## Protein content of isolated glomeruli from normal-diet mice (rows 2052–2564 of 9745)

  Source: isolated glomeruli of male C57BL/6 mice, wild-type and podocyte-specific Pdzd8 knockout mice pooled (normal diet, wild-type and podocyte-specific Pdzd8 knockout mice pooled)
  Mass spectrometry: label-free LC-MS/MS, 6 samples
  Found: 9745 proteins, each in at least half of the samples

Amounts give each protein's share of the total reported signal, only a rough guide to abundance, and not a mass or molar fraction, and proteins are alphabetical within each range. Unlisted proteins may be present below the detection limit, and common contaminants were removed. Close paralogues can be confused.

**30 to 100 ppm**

| gene | protein name |
| --- | --- |
| Aarsd1 | Alanyl-tRNA editing protein Aarsd1 |
| Aass | Alpha-aminoadipic semialdehyde synthase, mitochondrial |
| Abca9 | ATP-binding cassette sub-family A member 9 |
| Abcb7 | Iron-sulfur clusters transporter ABCB7, mitochondrial |
| Abcd3 | ATP-binding cassette sub-family D member 3 |
| Abhd12 | Lysophosphatidylserine lipase ABHD12 |
| Abhd16a | Phosphatidylserine lipase ABHD16A |
| Abi3 | ABI gene family member 3 |
| Acp1 | Low molecular weight phosphotyrosine protein phosphatase |
| Acsl4 | Long-chain-fatty-acid--CoA ligase 4 |
| Acsl5 | Long-chain-fatty-acid--CoA ligase 5 |
| Afap1l2 | Actin filament-associated protein 1-like 2 |
| Aimp2 | Aminoacyl tRNA synthase complex-interacting multifunctional protein 2 |
| Ajuba | LIM domain-containing protein ajuba |
| Akr1c21 | Aldo-keto reductase family 1 member C21 |
| Akr1e2 | 1,5-anhydro-D-fructose reductase |
| Akt2 | RAC-beta serine/threonine-protein kinase |
| Alcam | CD166 antigen |
| Aldh16a1 | Aldehyde dehydrogenase family 16 member A1 |
| Aldh3b1 | Aldehyde dehydrogenase family 3 member B1 |
| Aldh5a1 | Succinate-semialdehyde dehydrogenase, mitochondrial |
| Alox12 | Polyunsaturated fatty acid lipoxygenase ALOX12 |
| Amdhd2 | N-acetylglucosamine-6-phosphate deacetylase |
| Ampd2 | AMP deaminase 2 |
| Anapc2 | Anaphase-promoting complex subunit 2 |
| Anapc4 | Anaphase-promoting complex subunit 4 |
| Anp32e | Acidic leucine-rich nuclear phosphoprotein 32 family member E |
| Anpep | Aminopeptidase N |
| Apoa1 | Apolipoprotein A-I |
| Apob | Apolipoprotein B-100 |
| Apoo | MICOS complex subunit Mic26 |
| Arf2 | ADP-ribosylation factor 2 |
| Arfgef1 | Brefeldin A-inhibited guanine nucleotide-exchange protein 1 |
| Arfgef2 | Brefeldin A-inhibited guanine nucleotide-exchange protein 2 |
| Arhgap32 | Rho GTPase-activating protein 32 |
| Arhgef26 | Rho guanine nucleotide exchange factor (GEF) 26 |
| Arhgef6 | Rho guanine nucleotide exchange factor 6 |
| Armc1 | Armadillo repeat-containing protein 1 |
| Armc8 | Armadillo repeat-containing protein 8 |
| Armcx5 | Armadillo repeat-containing X-linked protein 5 |
| Ascc3 | Activating signal cointegrator 1 complex subunit 3 |
| Atad3a | ATPase family AAA domain-containing protein 3A |
| Ate1 | Arginyl-tRNA--protein transferase 1 |
| Atp1b3 | Sodium/potassium-transporting ATPase subunit beta-3 |
| Atrx | Transcriptional regulator ATRX |
| Bag3 | BAG family molecular chaperone regulator 3 |
| Bag5 | BAG family molecular chaperone regulator 5 |
| Bcar3 | Breast cancer anti-estrogen resistance protein 3 homolog |
| Bcas2 | Pre-mRNA-splicing factor SPF27 |
| Bclaf1 | Bcl-2-associated transcription factor 1 |
| Borcs7 | BLOC-1-related complex subunit 7 |
| Brd4 | Bromodomain-containing protein 4 |
| Btaf1 | B-TFIID TATA-box-binding protein-associated factor 1 |
| Bud31 | Protein BUD31 homolog |
| C1qbp | Complement component 1 Q subcomponent-binding protein, mitochondrial |
| C4bpa | C4b-binding protein |
| Cab39l | Calcium-binding protein 39-like |
| Camk1 | Calcium/calmodulin-dependent protein kinase type 1 |
| Camsap2 | Calmodulin-regulated spectrin-associated protein 2 |
| Card10 | Caspase recruitment domain-containing protein 10 |
| Carhsp1 | Calcium-regulated heat stable protein 1 |
| Cav1 | Caveolin-1 |
| Ccdc124 | Coiled-coil domain-containing protein 124 |
| Ccdc6 | Coiled-coil domain-containing protein 6 |
| Ccn2 | CCN family member 2 |
| Cd34 | Hematopoietic progenitor cell antigen CD34 |
| Cd82 | CD82 antigen |
| Cdc16 | Cell division cycle protein 16 homolog |
| Cdc73 | Parafibromin |
| Cdh5 | Cadherin-5 |
| Cdk11b | Cyclin-dependent kinase 11B |
| Cdkn2aip | CDKN2A-interacting protein |
| Cds2 | Phosphatidate cytidylyltransferase 2 |
| Cep250 | Centrosome-associated protein CEP250 |
| Cept1 | Choline/ethanolaminephosphotransferase 1 |
| Cers2 | Ceramide synthase 2 |
| Cert1 | Ceramide transfer protein |
| Ces1d | Carboxylesterase 1D |
| Cggbp1 | CGG triplet repeat-binding protein 1 |
| Cherp | Calcium homeostasis endoplasmic reticulum protein |
| Chp1 | Calcineurin B homologous protein 1 |
| Clptm1 | Putative lipid scramblase CLPTM1 |
| Clpx | ATP-dependent clpX-like chaperone, mitochondrial |
| Cluh | Clustered mitochondria protein homolog |
| Clybl | Citramalyl-CoA lyase, mitochondrial |
| Cmas | N-acylneuraminate cytidylyltransferase |
| Cmbl | Carboxymethylenebutenolidase homolog |
| Cnot9 | CCR4-NOT transcription complex subunit 9 |
| Cnpy2 | Protein canopy homolog 2 |
| Cog5 | Conserved oligomeric Golgi complex subunit 5 |
| Cog7 | Conserved oligomeric Golgi complex subunit 7 |
| Col1a2 | Collagen alpha-2(I) chain |
| Col6a5 | Collagen alpha-5(VI) chain |
| Colgalt2 | Procollagen galactosyltransferase 2 |
| Comt | Catechol O-methyltransferase |
| Cops3 | COP9 signalosome complex subunit 3 |
| Coro1a | Coronin-1A |
| Cpd | Carboxypeptidase D |
| Cpsf3 | Cleavage and polyadenylation specificity factor subunit 3 |
| Crb2 | Protein crumbs homolog 2 |
| Crot | Peroxisomal carnitine O-octanoyltransferase |
| Csnk2b | Casein kinase II subunit beta |
| Cstf2 | Cleavage stimulation factor subunit 2 |
| Cubn | Cubilin |
| Cul4a | Cullin-4A |
| Cux1 | Homeobox protein cut-like 1 |
| Cyb5r1 | NADH-cytochrome b5 reductase 1 |
| Cyp2d22 | Cytochrome P450 |
| Cyrib | CYFIP-related Rac1 interactor B |
| Dazap1 | DAZ-associated protein 1 |
| Dctn3 | Dynactin subunit 3 |
| Ddx18 | ATP-dependent RNA helicase DDX18 |
| Ddx46 | Probable ATP-dependent RNA helicase DDX46 |
| Ddx50 | ATP-dependent RNA helicase DDX50 |
| Dgkh | Diacylglycerol kinase eta |
| Dgkz | Diacylglycerol kinase zeta |
| Dhx38 | RNA helicase |
| Dido1 | Death-inducer obliterator 1 |
| Dis3l2 | DIS3-like exonuclease 2 |
| Dnaja3 | DnaJ homolog subfamily A member 3, mitochondrial |
| Dnajc10 | DnaJ homolog subfamily C member 10 |
| Dock11 | Dedicator of cytokinesis protein 11 |
| Dok1 | Docking protein 1 |
| Dpm1 | Dolichol-phosphate mannosyltransferase subunit 1 |
| Dpp8 | Dipeptidyl peptidase 8 |
| Dpysl4 | Dihydropyrimidinase-related protein 4 |
| Dus3l | tRNA-dihydrouridine(47) synthase [NAD(P)(+)]-like |
| Eef1b | Elongation factor 1-beta |
| Eefsec | Selenocysteine-specific elongation factor |
| Efnb1 | Ephrin-B1 |
| Efr3a | Protein EFR3 homolog A |
| Eif2a | Eukaryotic translation initiation factor 2A |
| Eif2s3x | Eukaryotic translation initiation factor 2 subunit 3, X-linked |
| Eif6 | Eukaryotic translation initiation factor 6 |
| Elp3 | Elongator complex protein 3 |
| Emc2 | ER membrane protein complex subunit 2 |
| Emc7 | Endoplasmic reticulum membrane protein complex subunit 7 |
| Emcn | Endomucin |
| Eml3 | Echinoderm microtubule-associated protein-like 3 |
| Endod1 | Endonuclease domain-containing 1 protein |
| Eogt | EGF domain-specific O-linked N-acetylglucosamine transferase |
| Eps8 | Epidermal growth factor receptor kinase substrate 8 |
| Ethe1 | Persulfide dioxygenase ETHE1, mitochondrial |
| Evi5l | Ecotropic viral integration site 5-like |
| Exosc10 | Exosome complex component 10 |
| Fabp4 | Fatty acid-binding protein, adipocyte |
| Faf2 | FAS-associated factor 2 |
| Fah | Fumarylacetoacetase |
| Fbxo22 | F-box only protein 22 |
| Fbxo4 | F-box only protein 4 |
| Fcho2 | F-BAR domain only protein 2 |
| Fech | Ferrochelatase, mitochondrial |
| Fkbp1a | Peptidyl-prolyl cis-trans isomerase FKBP1A |
| Fkbp9 | Peptidyl-prolyl cis-trans isomerase FKBP9 |
| Fmo5 | Flavin-containing monooxygenase 5 |
| Fndc3b | Fibronectin type III domain-containing protein 3B |
| Fry | Protein furry homolog |
| Fut11 | GDP-fucose protein O-fucosyltransferase 4 |
| Fxr2 | RNA-binding protein FXR2 |
| Fyn | Tyrosine-protein kinase Fyn |
| Gab1 | GRB2-associated-binding protein 1 |
| Galnt10 | Polypeptide N-acetylgalactosaminyltransferase 10 |
| Galnt2 | Polypeptide N-acetylgalactosaminyltransferase 2 |
| Gatad2a | Transcriptional repressor p66 alpha |
| Gatad2b | Transcriptional repressor p66-beta |
| Gatd1 | Glutamine amidotransferase-like class 1 domain-containing protein 1 |
| Gbp2 | Guanylate-binding protein 2 |
| Gcdh | Glutaryl-CoA dehydrogenase, mitochondrial |
| Gclm | Glutamate--cysteine ligase regulatory subunit |
| Gfm1 | Elongation factor G, mitochondrial |
| Ghitm | Growth hormone-inducible transmembrane protein |
| Gimap8 | GTPase IMAP family member 8 |
| Gja5 | Gap junction alpha-5 protein |
| Gk | Glycerol kinase |
| Gmfb | Glia maturation factor beta |
| Gmpr | GMP reductase 1 |
| Gmpr2 | GMP reductase 2 |
| Golga5 | Golgin subfamily A member 5 |
| Gsk3a | Glycogen synthase kinase-3 alpha |
| Gss | Glutathione synthetase |
| Gstm5 | Glutathione S-transferase Mu 5 |
| Gtf2b | Transcription initiation factor IIB |
| Gtf3c4 | General transcription factor 3C polypeptide 4 |
| Gtpbp4 | GTP-binding protein 4 |
| H2-L | H-2 class I histocompatibility antigen, L-D alpha chain |
| Hdac2 | Histone deacetylase 2 |
| Heatr5b | HEAT repeat-containing protein 5B |
| Hectd3 | E3 ubiquitin-protein ligase HECTD3 |
| Hexb | Beta-hexosaminidase subunit beta |
| Hkdc1 | Hexokinase HKDC1 |
| Homer3 | Homer protein homolog 3 |
| Hp | Haptoglobin |
| Hpx | Hemopexin |
| Hsd17b8 | (3R)-3-hydroxyacyl-CoA dehydrogenase |
| Htatsf1 | 17S U2 SnRNP complex component HTATSF1 |
| Htra2 | Serine protease HTRA2, mitochondrial |
| Ifi47 | GTP-binding protein |
| Ilvbl | 2-hydroxyacyl-CoA lyase 2 |
| Impdh1 | Inosine-5'-monophosphate dehydrogenase 1 |
| Ints1 | Integrator complex subunit 1 |
| Ints3 | Integrator complex subunit 3 |
| Ipo4 | Importin-4 |
| Irag1 | Inositol 1,4,5-triphosphate receptor associated 1 |
| Irf2bp2 | Interferon regulatory factor 2-binding protein 2 |
| Itch | E3 ubiquitin-protein ligase Itchy |
| Itga4 | Integrin alpha-4 |
| Itga5 | Integrin alpha-5 |
| Itpa | Inosine triphosphate pyrophosphatase |
| Itpr2 | Inositol 1,4,5-trisphosphate-gated calcium channel ITPR2 |
| Jam3 | Junctional adhesion molecule C |
| Kcp | Kielin/chordin-like protein |
| Kdelr1 | ER lumen protein-retaining receptor 1 |
| Kdm1a | Lysine-specific histone demethylase 1A |
| Kdr | Vascular endothelial growth factor receptor 2 |
| Keap1 | Kelch-like ECH-associated protein 1 |
| Kif1c | Kinesin-like protein KIF1C |
| Klc4 | Kinesin light chain 4 |
| Kyat3 | Kynurenine--oxoglutarate transaminase 3 |
| Lamtor1 | Ragulator complex protein LAMTOR1 |
| Lamtor3 | Ragulator complex protein LAMTOR3 |
| Larp7 | La-related protein 7 |
| Ldlrap1 | Low density lipoprotein receptor adapter protein 1 |
| Lemd2 | LEM domain-containing protein 2 |
| Lgalsl | Galectin-related protein |
| Llgl1 | Lethal(2) giant larvae protein homolog 1 |
| Lpcat3 | Lysophospholipid acyltransferase 5 |
| Lrrc40 | Leucine-rich repeat-containing protein 40 |
| Lsm3 | U6 snRNA-associated Sm-like protein LSm3 |
| Lsm8 | U6 snRNA-associated Sm-like protein LSm8 |
| Ltn1 | E3 ubiquitin-protein ligase listerin |
| Luc7l2 | Putative RNA-binding protein Luc7-like 2 |
| Lzic | Protein LZIC |
| Mad1l1 | Mitotic spindle assembly checkpoint protein MAD1 |
| Magt1 | Dolichyl-diphosphooligosaccharide--protein glycosyltransferase subunit MAGT1 |
| Man1a2 | Mannosyl-oligosaccharide 1,2-alpha-mannosidase IB |
| Man2b1 | Lysosomal alpha-mannosidase |
| Manf | Mesencephalic astrocyte-derived neurotrophic factor |
| Map1b | Microtubule-associated protein 1B |
| Map2k1 | Dual specificity mitogen-activated protein kinase kinase 1 |
| Map2k6 | Dual specificity mitogen-activated protein kinase kinase 6 |
| Mapre3 | Microtubule-associated protein RP/EB family member 3 |
| Mbd2 | Methyl-CpG-binding domain protein 2 |
| Mbnl2 | Muscleblind-like protein 2 |
| Mcts1 | Malignant T-cell-amplified sequence 1 |
| Me1 | NADP-dependent malic enzyme |
| Me2 | NAD-dependent malic enzyme, mitochondrial |
| Mep1a | Meprin A subunit alpha |
| Mep1b | Meprin A subunit beta |
| Mettl26 | Methyltransferase-like 26 |
| Mfn2 | Mitofusin-2 |
| Mical3 | [F-actin]-monooxygenase MICAL3 |
| Mms19 | MMS19 nucleotide excision repair protein homolog |
| Mndal | Myeloid cell nuclear differentiation antigen-like protein |
| Mob4 | MOB-like protein phocein |
| Mospd2 | Motile sperm domain-containing protein 2 |
| Mpc2 | Mitochondrial pyruvate carrier 2 |
| Mpi | Mannose-6-phosphate isomerase |
| Mpp1 | 55 kDa erythrocyte membrane protein |
| Mpp7 | MAGUK p55 subfamily member 7 |
| Mrpl12 | Large ribosomal subunit protein bL12m |
| Msra | Mitochondrial peptide methionine sulfoxide reductase |
| Msrb3 | Methionine-R-sulfoxide reductase B3, mitochondrial |
| Myadm | Myeloid-associated differentiation marker |
| Mycbp | c-Myc-binding protein |
| Myo5b | Unconventional myosin-Vb |
| Naa25 | N-alpha-acetyltransferase 25, NatB auxiliary subunit |
| Nab2 | NGFI-A-binding protein 2 |
| Nagk | N-acetyl-D-glucosamine kinase |
| Nat10 | RNA cytidine acetyltransferase |
| Nbas | Neuroblastoma-amplified sequence |
| Ncald | Neurocalcin-delta |
| Ncln | BOS complex subunit NCLN |
| Ndrg3 | Protein NDRG3 |
| Ndufa11 | NADH dehydrogenase [ubiquinone] 1 alpha subcomplex subunit 11 |
| Ndufa4l2 | NADH dehydrogenase [ubiquinone] 1 alpha subcomplex subunit 4-like 2 |
| Ndufaf2 | NADH dehydrogenase [ubiquinone] 1 alpha subcomplex assembly factor 2 |
| Ndufb3 | NADH dehydrogenase [ubiquinone] 1 beta subcomplex subunit 3 |
| Ndufb4 | NADH dehydrogenase [ubiquinone] 1 beta subcomplex subunit 4 |
| Ndufv3 | NADH dehydrogenase [ubiquinone] flavoprotein 3, mitochondrial |
| Necap2 | Adaptin ear-binding coat-associated protein 2 |
| Nectin2 | Nectin-2 |
| Nedd4l | E3 ubiquitin-protein ligase NEDD4-like |
| Nek9 | Serine/threonine-protein kinase Nek9 |
| Nfkb2 | Nuclear factor NF-kappa-B p100 subunit |
| Nfs1 | Cysteine desulfurase |
| Nif3l1 | NIF3-like protein 1 |
| Nipsnap2 | Protein NipSnap homolog 2 |
| Nipsnap3b | Protein NipSnap homolog 3B |
| Nit2 | Omega-amidase NIT2 |
| Nlrx1 | NLR family member X1 |
| Nmi | N-myc-interactor |
| Nos1ap | Carboxyl-terminal PDZ ligand of neuronal nitric oxide synthase protein |
| Nt5c2 | Cytosolic purine 5'-nucleotidase |
| Nt5c3a | Cytosolic 5'-nucleotidase 3A |
| Nudt21 | Cleavage and polyadenylation specificity factor subunit 5 |
| Numbl | Numb-like protein |
| Nup188 | Nucleoporin NUP188 |
| Nup210 | Nuclear pore membrane glycoprotein 210 |
| Nup85 | Nuclear pore complex protein Nup85 |
| Ocrl | Inositol polyphosphate 5-phosphatase OCRL |
| Osbpl8 | Oxysterol-binding protein-related protein 8 |
| Papola | Poly(A) polymerase alpha |
| Pcdh1 | Protocadherin 1 |
| Pcdh12 | Protocadherin-12 |
| Pdap1 | 28 kDa heat- and acid-stable phosphoprotein |
| Pdcd4 | Programmed cell death protein 4 |
| Pde2a | cGMP-dependent 3',5'-cyclic phosphodiesterase |
| Pde5a | cGMP-specific 3',5'-cyclic phosphodiesterase |
| Pdhx | Pyruvate dehydrogenase protein X component, mitochondrial |
| Pdk2 | [Pyruvate dehydrogenase (acetyl-transferring)] kinase isozyme 2, mitochondrial |
| Pdlim1 | PDZ and LIM domain protein 1 |
| Pdlim3 | PDZ and LIM domain protein 3 |
| Pdpk1 | 3-phosphoinositide-dependent protein kinase 1 |
| Pfdn2 | Prefoldin subunit 2 |
| Pfkp | ATP-dependent 6-phosphofructokinase, platelet type |
| Phkb | Phosphorylase b kinase regulatory subunit beta |
| Phpt1 | 14 kDa phosphohistidine phosphatase |
| Pik3r1 | Phosphatidylinositol 3-kinase regulatory subunit alpha |
| Pik3r4 | Phosphoinositide 3-kinase regulatory subunit 4 |
| Pip4k2c | Phosphatidylinositol 5-phosphate 4-kinase type-2 gamma |
| Pitpnm2 | Membrane-associated phosphatidylinositol transfer protein 2 |
| Plat | Tissue-type plasminogen activator |
| Plce1 | 1-phosphatidylinositol 4,5-bisphosphate phosphodiesterase epsilon-1 |
| Plekhf2 | Pleckstrin homology domain-containing family F member 2 |
| Plekho2 | Pleckstrin homology domain-containing family O member 2 |
| Plod1 | Procollagen-lysine,2-oxoglutarate 5-dioxygenase 1 |
| Plod2 | Procollagen-lysine,2-oxoglutarate 5-dioxygenase 2 |
| Pls1 | Plastin-1 |
| Pnpla6 | Patatin-like phospholipase domain-containing protein 6 |
| Poglut1 | Protein O-glucosyltransferase 1 |
| Ppat | Amidophosphoribosyltransferase |
| Ppfia1 | Ppfia1 protein |
| Ppfibp2 | Liprin-beta-2 |
| Ppil1 | Peptidyl-prolyl cis-trans isomerase-like 1 |
| Ppil4 | Peptidyl-prolyl cis-trans isomerase-like 4 |
| Ppm1a | Protein phosphatase 1A |
| Ppm1g | Protein phosphatase 1G |
| Ppp1r18 | Phostensin |
| Ppp1r21 | Protein phosphatase 1 regulatory subunit 21 |
| Ppp2r5c | Serine/threonine-protein phosphatase 2A 56 kDa regulatory subunit gamma isoform |
| Ppp3ca | Protein phosphatase 3 catalytic subunit alpha |
| Prdx4 | Peroxiredoxin-4 |
| Prpf31 | U4/U6 small nuclear ribonucleoprotein Prp31 |
| Prpf4 | U4/U6 small nuclear ribonucleoprotein Prp4 |
| Psmb10 | Proteasome subunit beta type-10 |
| Psmd4 | 26S proteasome non-ATPase regulatory subunit 4 |
| Psme3 | Proteasome activator complex subunit 3 |
| Psmf1 | Proteasome inhibitor PI31 subunit |
| Ptgr3 | Prostaglandin reductase-3 |
| Ptpn12 | Tyrosine-protein phosphatase non-receptor type 12 |
| Ptpra | Receptor-type tyrosine-protein phosphatase alpha |
| Ptprb | Receptor-type tyrosine-protein phosphatase beta |
| Ptprm | Receptor-type tyrosine-protein phosphatase mu |
| Pum1 | Pumilio homolog 1 |
| Pzp | Pregnancy zone protein |
| Q8WUR0 | Protein C19orf12 homolog |
| Rab11a | Ras-related protein Rab-11A |
| Rab13 | Ras-related protein Rab-13 |
| Rab22a | Ras-related protein Rab-22A |
| Rab3b | Ras-related protein Rab-3B |
| Rab3gap1 | Rab3 GTPase-activating protein catalytic subunit |
| Rab4b | Ras-related protein Rab-4B |
| Rabep1 | Rab GTPase-binding effector protein 1 |
| Rabl6 | Rab-like protein 6 |
| Rad23a | UV excision repair protein RAD23 homolog A |
| Ralgapa1 | Ral GTPase-activating protein subunit alpha-1 |
| Ranbp3 | Ran-binding protein 3 |
| Rasa1 | RAS p21 protein activator 1 |
| Rasa3 | Ras GTPase-activating protein 3 |
| Rasal2 | RAS protein activator-like 2 |
| Rassf8 | Ras association domain-containing protein 8 |
| Rbm39 | RNA-binding protein 39 |
| Rbp1 | Retinol-binding protein 1 |
| Rcc1 | Regulator of chromosome condensation |
| Rdh9 | Cis-retinol/androgen dehydrogenase type 3 |
| Rela | Transcription factor p65 |
| Relch | RAB11-binding protein RELCH |
| Rftn1 | Raftlin |
| Rhoc | Rho-related GTP-binding protein RhoC |
| Rhot1 | Mitochondrial Rho GTPase 1 |
| Ric8a | Chaperone Ric-8A |
| Rictor | Rapamycin-insensitive companion of mTOR |
| Rimoc1 | RAB7A-interacting MON1-CCZ1 complex subunit 1 |
| Rnmt | mRNA cap guanine-N(7) methyltransferase |
| Rpa1 | Replication protein A 70 kDa DNA-binding subunit |
| Rpl8 | Large ribosomal subunit protein uL2 |
| Rps27 | Small ribosomal subunit protein eS27 |
| Rraga | Ras-related GTP-binding protein A |
| RtcA | RNA 3'-terminal phosphate cyclase |
| S100a4 | Protein S100-A4 |
| Safb2 | Scaffold attachment factor B2 |
| Sart1 | U4/U6.U5 tri-snRNP-associated protein 1 |
| Scarb2 | Lysosome membrane protein 2 |
| Scin | Scinderin |
| Scyl2 | SCY1-like protein 2 |
| Sdhc | Succinate dehydrogenase cytochrome b560 subunit, mitochondrial |
| Sec13 | Protein SEC13 homolog |
| Sec16a | Protein transport protein Sec16A |
| Septin5 | Septin-5 |
| Setd3 | Actin-histidine N-methyltransferase |
| Sf3a2 | Splicing factor 3A subunit 2 |
| Sf3b6 | Splicing factor 3B subunit 6 |
| Sgpl1 | Sphingosine-1-phosphate lyase 1 |
| Sh3d19 | SH3 domain-containing protein 19 |
| Sh3gl1 | Endophilin-A2 |
| Sh3kbp1 | SH3 domain-containing kinase-binding protein 1 |
| Shc1 | SHC-transforming protein 1 |
| Sirpa | Tyrosine-protein phosphatase non-receptor type substrate 1 |
| Skic2 | Superkiller complex protein 2 |
| Skic3 | Superkiller complex protein 3 |
| Skic8 | Superkiller complex protein 8 |
| Slc12a1 | Solute carrier family 12 member 1 |
| Slc25a20 | Mitochondrial carnitine/acylcarnitine carrier protein |
| Slc25a35 | Solute carrier family 25 member 35 |
| Slc27a4 | Long-chain fatty acid transport protein 4 |
| Slc3a1 | Amino acid transporter heavy chain SLC3A1 |
| Slc3a2 | Amino acid transporter heavy chain SLC3A2 |
| Slc44a1 | Choline transporter-like protein 1 |
| Slc8a1 | Sodium/calcium exchanger 1 |
| Smarcd2 | SWI/SNF-related matrix-associated actin-dependent regulator of chromatin subfamily D member 2 |
| Smarce1 | SWI/SNF-related matrix-associated actin-dependent regulator of chromatin subfamily E member 1 |
| Smurf1 | E3 ubiquitin-protein ligase SMURF1 |
| Snrpb | Small nuclear ribonucleoprotein-associated protein B |
| Snrpb2 | U2 small nuclear ribonucleoprotein B'' |
| Snw1 | SNW domain-containing protein 1 |
| Snx12 | Sorting nexin-12 |
| Snx4 | Sorting nexin-4 |
| Spcs1 | Signal peptidase complex subunit 1 |
| Spcs3 | Signal peptidase complex subunit 3 |
| Specc1 | Cytospin-B |
| Sptb | Spectrin beta chain, erythrocytic |
| Sptlc2 | Serine palmitoyltransferase 2 |
| Srsf2 | Serine/arginine-rich splicing factor 2 |
| Srsf5 | Serine/arginine-rich splicing factor 5 |
| Srsf9 | Serine/arginine-rich splicing factor 9 |
| Ssrp1 | FACT complex subunit SSRP1 |
| Stam | Signal transducing adapter molecule 1 |
| Stam2 | Signal transducing adapter molecule 2 |
| Stim1 | Stromal interaction molecule 1 |
| Stk38 | Serine/threonine-protein kinase 38 |
| Stk39 | STE20/SPS1-related proline-alanine-rich protein kinase |
| Strip1 | Striatin-interacting protein 1 |
| Strn | Striatin |
| Sult1c2 | Sulfotransferase 1C2 |
| Surf4 | Surfeit locus protein 4 |
| Syde1 | Rho GTPase-activating protein SYDE1 |
| Sympk | Symplekin |
| Tacc1 | Transforming acidic coiled-coil-containing protein 1 |
| Taok1 | Serine/threonine-protein kinase TAO1 |
| Tapbp | Tapasin |
| Tbc1d10b | TBC1 domain family member 10B |
| Tbc1d15 | TBC1 domain family member 15 |
| Tbk1 | Serine/threonine-protein kinase TBK1 |
| Tcof1 | Treacle protein |
| Tdrp | Testis development-related protein |
| Tfip11 | Tuftelin-interacting protein 11 |
| Tfrc | Transferrin receptor protein 1 |
| Thoc1 | THO complex subunit 1 |
| Tial1 | Nucleolysin TIAR |
| Tmed4 | Transmembrane emp24 domain-containing protein 4 |
| Tmx2 | Thioredoxin-related transmembrane protein 2 |
| Tmx4 | Thioredoxin-related transmembrane protein 4 |
| Tnfaip2 | Tumor necrosis factor alpha-induced protein 2 |
| Tra2b | Transformer-2 protein homolog beta |
| Trappc2l | Trafficking protein particle complex subunit 2-like protein |
| Trappc4 | Trafficking protein particle complex subunit 4 |
| Trappc9 | Trafficking protein particle complex subunit 9 |
| Trim3 | Tripartite motif-containing protein 3 |
| Trnt1 | CCA tRNA nucleotidyltransferase 1, mitochondrial |
| Trrap | Transformation/transcription domain-associated protein |
| Tsnax | Translin-associated protein X |
| Tspan9 | Tetraspanin-9 |
| Tuba4a | Tubulin alpha-4A chain |
| Tut7 | Terminal uridylyltransferase 7 |
| Txndc12 | Thioredoxin domain-containing protein 12 |
| Txndc17 | Thioredoxin domain-containing protein 17 |
| Ube3c | Ubiquitin-protein ligase E3C |
| Ube4b | Ubiquitin conjugation factor E4 B |
| Ubfd1 | Ubiquitin domain-containing protein UBFD1 |
| Ublcp1 | Ubiquitin-like domain-containing CTD phosphatase 1 |
| Ubr2 | E3 ubiquitin-protein ligase UBR2 |
| Ubxn7 | UBX domain-containing protein 7 |
| Uchl3 | Ubiquitin carboxyl-terminal hydrolase isozyme L3 |
| Uckl1 | Uridine-cytidine kinase-like 1 |
| Ugt1a7 | UDP-glucuronosyltransferase 1A7 |
| Upf2 | Regulator of nonsense transcripts 2 |
| Uprt | Uracil phosphoribosyltransferase homolog |
| Usp15 | Ubiquitin carboxyl-terminal hydrolase 15 |
| Usp19 | Ubiquitin carboxyl-terminal hydrolase 19 |
| Usp6nl | USP6 N-terminal-like protein |
| Usp8 | Ubiquitin carboxyl-terminal hydrolase 8 |
| Vamp8 | Vesicle-associated membrane protein 8 |
| Vps11 | Vacuolar protein sorting-associated protein 11 homolog |
| Vps16 | Vacuolar protein sorting-associated protein 16 homolog |
| Vps28 | Vacuolar protein sorting-associated protein 28 homolog |
| Vps52 | Vacuolar protein sorting-associated protein 52 homolog |
| Vps8 | Vacuolar protein sorting-associated protein 8 homolog |
| Wbp11 | WW domain-binding protein 11 |
| Wdr33 | pre-mRNA 3' end processing protein WDR33 |
| Wdr37 | WD repeat-containing protein 37 |
| Wdr48 | WD repeat-containing protein 48 |
| Wdr91 | WD repeat-containing protein 91 |
| Wipi2 | WD repeat domain phosphoinositide-interacting protein 2 |
| Wwc2 | Protein WWC2 |
| Xpot | Exportin-T |
| Yap1 | Transcriptional coactivator YAP1 |
| Yes1 | Tyrosine-protein kinase Yes |
| Ykt6 | Synaptobrevin homolog YKT6 |
| Ylpm1 | YLP motif-containing protein 1 |
| Zbtb20 | Zinc finger and BTB domain-containing protein 20 |
| Znf185 | Zinc finger protein 185 |
| Znf638 | Zinc finger protein 638 |
| Zzef1 | Zinc finger ZZ-type and EF-hand domain-containing protein 1 |